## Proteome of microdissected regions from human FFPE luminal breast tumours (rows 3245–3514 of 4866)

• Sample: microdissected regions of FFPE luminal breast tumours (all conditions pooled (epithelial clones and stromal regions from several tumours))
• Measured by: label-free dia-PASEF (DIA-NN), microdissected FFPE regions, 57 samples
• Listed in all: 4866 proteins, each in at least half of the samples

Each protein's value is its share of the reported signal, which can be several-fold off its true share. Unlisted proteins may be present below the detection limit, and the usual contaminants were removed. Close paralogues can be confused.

{"Gene": "BCAR3", "Amount (ppm)": 28}
{"Gene": "HIRIP3", "Amount (ppm)": 28}
{"Gene": "TNIK", "Amount (ppm)": 28}
{"Gene": "HOOK1", "Amount (ppm)": 28}
{"Gene": "SUN1", "Amount (ppm)": 28}
{"Gene": "ZNF593", "Amount (ppm)": 28}
{"Gene": "SNF8", "Amount (ppm)": 28}
{"Gene": "PUS1", "Amount (ppm)": 28}
{"Gene": "ZSCAN18", "Amount (ppm)": 28}
{"Gene": "UTP3", "Amount (ppm)": 27}
{"Gene": "SUPV3L1", "Amount (ppm)": 27}
{"Gene": "MCRIP1", "Amount (ppm)": 27}
{"Gene": "ALG1", "Amount (ppm)": 27}
{"Gene": "SASH3", "Amount (ppm)": 27}
{"Gene": "VPS33A", "Amount (ppm)": 27}
{"Gene": "DIP2B", "Amount (ppm)": 27}
{"Gene": "COG5", "Amount (ppm)": 27}
{"Gene": "INPP4B", "Amount (ppm)": 27}
{"Gene": "KDM3B", "Amount (ppm)": 27}
{"Gene": "ACAA1", "Amount (ppm)": 27}
{"Gene": "CTDSPL2", "Amount (ppm)": 27}
{"Gene": "CHMP7", "Amount (ppm)": 27}
{"Gene": "MIX23", "Amount (ppm)": 27}
{"Gene": "ARGLU1", "Amount (ppm)": 27}
{"Gene": "HBS1L", "Amount (ppm)": 27}
{"Gene": "SRP19", "Amount (ppm)": 27}
{"Gene": "RFC4", "Amount (ppm)": 27}
{"Gene": "CENPV", "Amount (ppm)": 27}
{"Gene": "DNTTIP1", "Amount (ppm)": 27}
{"Gene": "NUP50", "Amount (ppm)": 27}
{"Gene": "MGMT", "Amount (ppm)": 27}
{"Gene": "CENPB", "Amount (ppm)": 27}
{"Gene": "NBAS", "Amount (ppm)": 27}
{"Gene": "HPS6", "Amount (ppm)": 27}
{"Gene": "NELFE", "Amount (ppm)": 27}
{"Gene": "RHOT1", "Amount (ppm)": 27}
{"Gene": "NHSL2", "Amount (ppm)": 27}
{"Gene": "TRIM56", "Amount (ppm)": 27}
{"Gene": "RNF14", "Amount (ppm)": 27}
{"Gene": "CHD3", "Amount (ppm)": 27}
{"Gene": "ACOT13", "Amount (ppm)": 27}
{"Gene": "RPP38", "Amount (ppm)": 27}
{"Gene": "PXN", "Amount (ppm)": 27}
{"Gene": "ESRP2", "Amount (ppm)": 27}
{"Gene": "SEC63", "Amount (ppm)": 27}
{"Gene": "TNS2", "Amount (ppm)": 27}
{"Gene": "COG8", "Amount (ppm)": 27}
{"Gene": "PIK3R4", "Amount (ppm)": 27}
{"Gene": "HECTD3", "Amount (ppm)": 27}
{"Gene": "UBE4A", "Amount (ppm)": 27}
{"Gene": "RRP1", "Amount (ppm)": 27}
{"Gene": "ATP8B1", "Amount (ppm)": 27}
{"Gene": "COBLL1", "Amount (ppm)": 27}
{"Gene": "PHAX", "Amount (ppm)": 27}
{"Gene": "RNF113A", "Amount (ppm)": 27}
{"Gene": "PARP14", "Amount (ppm)": 27}
{"Gene": "AMPD3", "Amount (ppm)": 27}
{"Gene": "SORT1", "Amount (ppm)": 27}
{"Gene": "HID1", "Amount (ppm)": 27}
{"Gene": "GTF2F1", "Amount (ppm)": 27}
{"Gene": "RAB27A", "Amount (ppm)": 27}
{"Gene": "YY1", "Amount (ppm)": 27}
{"Gene": "MRPL57", "Amount (ppm)": 27}
{"Gene": "RING1", "Amount (ppm)": 27}
{"Gene": "OTUD7B", "Amount (ppm)": 27}
{"Gene": "POLR2D", "Amount (ppm)": 27}
{"Gene": "DRAP1", "Amount (ppm)": 27}
{"Gene": "SARM1", "Amount (ppm)": 26}
{"Gene": "MED20", "Amount (ppm)": 26}
{"Gene": "DHRS7B", "Amount (ppm)": 26}
{"Gene": "DHX36", "Amount (ppm)": 26}
{"Gene": "ATP9A", "Amount (ppm)": 26}
{"Gene": "COA6", "Amount (ppm)": 26}
{"Gene": "SLC27A3", "Amount (ppm)": 26}
{"Gene": "ARF6", "Amount (ppm)": 26}
{"Gene": "SBNO1", "Amount (ppm)": 26}
{"Gene": "MRPS2", "Amount (ppm)": 26}
{"Gene": "RNF20", "Amount (ppm)": 26}
{"Gene": "MCAT", "Amount (ppm)": 26}
{"Gene": "HNRNPLL", "Amount (ppm)": 26}
{"Gene": "LARP4B", "Amount (ppm)": 26}
{"Gene": "MON2", "Amount (ppm)": 26}
{"Gene": "TMF1", "Amount (ppm)": 26}
{"Gene": "PWP1", "Amount (ppm)": 26}
{"Gene": "VPS51", "Amount (ppm)": 26}
{"Gene": "CDH13", "Amount (ppm)": 26}
{"Gene": "SLC9A1", "Amount (ppm)": 26}
{"Gene": "INTS12", "Amount (ppm)": 26}
{"Gene": "PPFIBP1", "Amount (ppm)": 26}
{"Gene": "RAB11FIP5", "Amount (ppm)": 26}
{"Gene": "OS9", "Amount (ppm)": 26}
{"Gene": "TMEM192", "Amount (ppm)": 26}
{"Gene": "THNSL1", "Amount (ppm)": 26}
{"Gene": "MRPL23", "Amount (ppm)": 26}
{"Gene": "SRA1", "Amount (ppm)": 26}
{"Gene": "MRPS10", "Amount (ppm)": 26}
{"Gene": "HMGCL", "Amount (ppm)": 26}
{"Gene": "TBC1D10B", "Amount (ppm)": 26}
{"Gene": "THBS4", "Amount (ppm)": 26}
{"Gene": "RPS6KB1", "Amount (ppm)": 26}
{"Gene": "CCNK", "Amount (ppm)": 26}
{"Gene": "PRXL2A", "Amount (ppm)": 26}
{"Gene": "PHIP", "Amount (ppm)": 26}
{"Gene": "DNAJC11", "Amount (ppm)": 26}
{"Gene": "WDR48", "Amount (ppm)": 26}
{"Gene": "GOLIM4", "Amount (ppm)": 26}
{"Gene": "POLDIP2", "Amount (ppm)": 26}
{"Gene": "ECHDC2", "Amount (ppm)": 26}
{"Gene": "LYRM4", "Amount (ppm)": 26}
{"Gene": "ABLIM1", "Amount (ppm)": 26}
{"Gene": "OXR1", "Amount (ppm)": 26}
{"Gene": "TMEM63A", "Amount (ppm)": 26}
{"Gene": "CACUL1", "Amount (ppm)": 26}
{"Gene": "SEL1L", "Amount (ppm)": 26}
{"Gene": "CHLSN", "Amount (ppm)": 26}
{"Gene": "PARD3", "Amount (ppm)": 26}
{"Gene": "GOPC", "Amount (ppm)": 26}
{"Gene": "RALGAPB", "Amount (ppm)": 26}
{"Gene": "FHL3", "Amount (ppm)": 26}
{"Gene": "GNPTG", "Amount (ppm)": 26}
{"Gene": "RELCH", "Amount (ppm)": 26}
{"Gene": "MPO", "Amount (ppm)": 26}
{"Gene": "RBM22", "Amount (ppm)": 26}
{"Gene": "METTL16", "Amount (ppm)": 26}
{"Gene": "GEMIN5", "Amount (ppm)": 26}
{"Gene": "CYBB", "Amount (ppm)": 26}
{"Gene": "EXOC6", "Amount (ppm)": 26}
{"Gene": "UEVLD", "Amount (ppm)": 26}
{"Gene": "WDR89", "Amount (ppm)": 26}
{"Gene": "F12", "Amount (ppm)": 25}
{"Gene": "DCAKD", "Amount (ppm)": 25}
{"Gene": "INTS3", "Amount (ppm)": 25}
{"Gene": "NOSIP", "Amount (ppm)": 25}
{"Gene": "SRPK1", "Amount (ppm)": 25}
{"Gene": "GPAA1", "Amount (ppm)": 25}
{"Gene": "UBE4B", "Amount (ppm)": 25}
{"Gene": "ZNF148", "Amount (ppm)": 25}
{"Gene": "NHP2", "Amount (ppm)": 25}
{"Gene": "THOC2", "Amount (ppm)": 25}
{"Gene": "ITGA11", "Amount (ppm)": 25}
{"Gene": "JAK1", "Amount (ppm)": 25}
{"Gene": "MFF", "Amount (ppm)": 25}
{"Gene": "SUMF1", "Amount (ppm)": 25}
{"Gene": "POLR3C", "Amount (ppm)": 25}
{"Gene": "CHCHD2", "Amount (ppm)": 25}
{"Gene": "ABI3BP", "Amount (ppm)": 25}
{"Gene": "SRCIN1", "Amount (ppm)": 25}
{"Gene": "TSC2", "Amount (ppm)": 25}
{"Gene": "BET1", "Amount (ppm)": 25}
{"Gene": "SELENON", "Amount (ppm)": 25}
{"Gene": "MED26", "Amount (ppm)": 25}
{"Gene": "EP400", "Amount (ppm)": 25}
{"Gene": "DOP1B", "Amount (ppm)": 25}
{"Gene": "PALD1", "Amount (ppm)": 25}
{"Gene": "CPSF2", "Amount (ppm)": 25}
{"Gene": "OTULIN", "Amount (ppm)": 25}
{"Gene": "KCMF1", "Amount (ppm)": 25}
{"Gene": "ZC3H7B", "Amount (ppm)": 25}
{"Gene": "BORCS7", "Amount (ppm)": 25}
{"Gene": "ZDHHC5", "Amount (ppm)": 25}
{"Gene": "SDR39U1", "Amount (ppm)": 25}
{"Gene": "TCIRG1", "Amount (ppm)": 25}
{"Gene": "SYNE3", "Amount (ppm)": 25}
{"Gene": "AP5Z1", "Amount (ppm)": 25}
{"Gene": "HDGFL3", "Amount (ppm)": 25}
{"Gene": "MAIP1", "Amount (ppm)": 25}
{"Gene": "GCLM", "Amount (ppm)": 25}
{"Gene": "EEFSEC", "Amount (ppm)": 25}
{"Gene": "AMFR", "Amount (ppm)": 25}
{"Gene": "NAA10", "Amount (ppm)": 25}
{"Gene": "CUL1", "Amount (ppm)": 25}
{"Gene": "GSK3A", "Amount (ppm)": 25}
{"Gene": "SNRPC", "Amount (ppm)": 25}
{"Gene": "FAM136A", "Amount (ppm)": 25}
{"Gene": "SLC25A11", "Amount (ppm)": 25}
{"Gene": "YBX3", "Amount (ppm)": 25}
{"Gene": "TPBG", "Amount (ppm)": 24}
{"Gene": "CDC42EP1", "Amount (ppm)": 24}
{"Gene": "DHPS", "Amount (ppm)": 24}
{"Gene": "NDUFB5", "Amount (ppm)": 24}
{"Gene": "CHORDC1", "Amount (ppm)": 24}
{"Gene": "TM9SF1", "Amount (ppm)": 24}
{"Gene": "ZZEF1", "Amount (ppm)": 24}
{"Gene": "RALGAPA2", "Amount (ppm)": 24}
{"Gene": "NEK7", "Amount (ppm)": 24}
{"Gene": "NAA50", "Amount (ppm)": 24}
{"Gene": "TECR", "Amount (ppm)": 24}
{"Gene": "GIPC1", "Amount (ppm)": 24}
{"Gene": "COPZ1", "Amount (ppm)": 24}
{"Gene": "SNRPF", "Amount (ppm)": 24}
{"Gene": "EXOSC2", "Amount (ppm)": 24}
{"Gene": "IDUA", "Amount (ppm)": 24}
{"Gene": "SF3B6", "Amount (ppm)": 24}
{"Gene": "ACSF2", "Amount (ppm)": 24}
{"Gene": "STX6", "Amount (ppm)": 24}
{"Gene": "TRIM22", "Amount (ppm)": 24}
{"Gene": "EXOSC1", "Amount (ppm)": 24}
{"Gene": "BRD3", "Amount (ppm)": 24}
{"Gene": "CANT1", "Amount (ppm)": 24}
{"Gene": "IAH1", "Amount (ppm)": 24}
{"Gene": "MIEN1", "Amount (ppm)": 24}
{"Gene": "EMILIN2", "Amount (ppm)": 24}
{"Gene": "LOXL1", "Amount (ppm)": 24}
{"Gene": "ITPA", "Amount (ppm)": 24}
{"Gene": "PDK3", "Amount (ppm)": 24}
{"Gene": "SELENOF", "Amount (ppm)": 24}
{"Gene": "MEF2D", "Amount (ppm)": 24}
{"Gene": "EMG1", "Amount (ppm)": 24}
{"Gene": "SMC2", "Amount (ppm)": 24}
{"Gene": "RBBP9", "Amount (ppm)": 24}
{"Gene": "UCHL1", "Amount (ppm)": 24}
{"Gene": "RFC2", "Amount (ppm)": 24}
{"Gene": "SCPEP1", "Amount (ppm)": 24}
{"Gene": "CBX1", "Amount (ppm)": 24}
{"Gene": "POGLUT3", "Amount (ppm)": 24}
{"Gene": "RBM33", "Amount (ppm)": 24}
{"Gene": "HMGCS1", "Amount (ppm)": 24}
{"Gene": "RABGAP1", "Amount (ppm)": 24}
{"Gene": "MRPL50", "Amount (ppm)": 24}
{"Gene": "STK26", "Amount (ppm)": 24}
{"Gene": "AKAP8", "Amount (ppm)": 24}
{"Gene": "PLEKHF2", "Amount (ppm)": 24}
{"Gene": "MRPS16", "Amount (ppm)": 24}
{"Gene": "POGZ", "Amount (ppm)": 24}
{"Gene": "ISG15", "Amount (ppm)": 24}
{"Gene": "VASN", "Amount (ppm)": 24}
{"Gene": "ADI1", "Amount (ppm)": 24}
{"Gene": "TBCD", "Amount (ppm)": 24}
{"Gene": "SPECC1", "Amount (ppm)": 23}
{"Gene": "MRPS5", "Amount (ppm)": 23}
{"Gene": "TOR1A", "Amount (ppm)": 23}
{"Gene": "GAMT", "Amount (ppm)": 23}
{"Gene": "MRRF", "Amount (ppm)": 23}
{"Gene": "TRRAP", "Amount (ppm)": 23}
{"Gene": "ENGASE", "Amount (ppm)": 23}
{"Gene": "EMC1", "Amount (ppm)": 23}
{"Gene": "SAP130", "Amount (ppm)": 23}
{"Gene": "HTATSF1", "Amount (ppm)": 23}
{"Gene": "CCNY", "Amount (ppm)": 23}
{"Gene": "GALNS", "Amount (ppm)": 23}
{"Gene": "ELP1", "Amount (ppm)": 23}
{"Gene": "DCAF8", "Amount (ppm)": 23}
{"Gene": "MAP4K2", "Amount (ppm)": 23}
{"Gene": "TJAP1", "Amount (ppm)": 23}
{"Gene": "PCDH1", "Amount (ppm)": 23}
{"Gene": "ERBB2", "Amount (ppm)": 23}
{"Gene": "UTP20", "Amount (ppm)": 23}
{"Gene": "WDR81", "Amount (ppm)": 23}
{"Gene": "KDSR", "Amount (ppm)": 23}
{"Gene": "POLR3A", "Amount (ppm)": 23}
{"Gene": "MECR", "Amount (ppm)": 23}
{"Gene": "RENBP", "Amount (ppm)": 23}
{"Gene": "RBM7", "Amount (ppm)": 23}
{"Gene": "PLPP6", "Amount (ppm)": 23}
{"Gene": "TOR1AIP2", "Amount (ppm)": 23}
{"Gene": "VPS45", "Amount (ppm)": 23}
{"Gene": "ARHGEF16", "Amount (ppm)": 23}
{"Gene": "TERF2IP", "Amount (ppm)": 23}
{"Gene": "BORCS6", "Amount (ppm)": 23}
{"Gene": "PPIP5K2", "Amount (ppm)": 23}
{"Gene": "SRBD1", "Amount (ppm)": 23}
{"Gene": "MRPL47", "Amount (ppm)": 23}
{"Gene": "PRUNE1", "Amount (ppm)": 23}
{"Gene": "RRP1B", "Amount (ppm)": 23}
{"Gene": "PANK4", "Amount (ppm)": 23}
{"Gene": "TBC1D10A", "Amount (ppm)": 23}
{"Gene": "ZGPAT", "Amount (ppm)": 23}
{"Gene": "SEC24B", "Amount (ppm)": 23}
{"Gene": "FOXRED1", "Amount (ppm)": 23}
{"Gene": "SH3BP4", "Amount (ppm)": 23}